Title: Hordeum vulgare 60S ribosomal protein L36 (F2DCK8)

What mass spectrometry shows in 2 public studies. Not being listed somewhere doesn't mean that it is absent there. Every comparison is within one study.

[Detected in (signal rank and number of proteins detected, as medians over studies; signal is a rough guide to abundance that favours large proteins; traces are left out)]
* root | rank 380 of 1900 (1 study)
* shoot | rank 500 of 1800 (1 study)
* root tip | rank 1200 of 3900 (1 study)

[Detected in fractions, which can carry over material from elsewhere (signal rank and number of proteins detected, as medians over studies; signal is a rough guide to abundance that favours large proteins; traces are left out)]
* root tip, chromosomes | rank 850 of 3400 (1 study)